== Danio rerio Small ribosomal subunit protein uS17 (rps11) ==

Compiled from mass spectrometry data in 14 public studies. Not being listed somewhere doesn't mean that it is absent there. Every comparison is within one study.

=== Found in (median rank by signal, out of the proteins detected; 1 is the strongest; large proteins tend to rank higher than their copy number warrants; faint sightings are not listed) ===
liver [rank 140 of 3000 (2 studies, 93 to 190)]
larval trunk [rank 210 of 5700 (1 study)]
endothelial cells [rank 130 of 2000 (1 study)]
embryo [rank 120 of 1500 (3 studies, 120 to 150)]
larva [rank 130 of 1300 (1 study)]
PAC2 cells [rank 340 of 6400 (1 study)]
testis [rank 320 of 1100 (1 study)]
atrium [rank 880 of 5300 (1 study)]
telencephalon [rank 370 of 700 (1 study)]
ventricle [rank 1100 of 5000 (1 study)]
sperm [rank 1400 of 4700 (1 study)]
eye [rank 1100 of 2700 (1 study)]

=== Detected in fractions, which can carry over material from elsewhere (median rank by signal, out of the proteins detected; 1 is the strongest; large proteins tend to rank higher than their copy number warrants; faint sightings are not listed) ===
lens, cortex [rank 190 of 1600 (1 study)]
lens, nucleus [rank 260 of 1500 (1 study)]

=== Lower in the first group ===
whole eyes of adult zebrafish; bbs1 knockout vs wild type: 2.1x (n=4)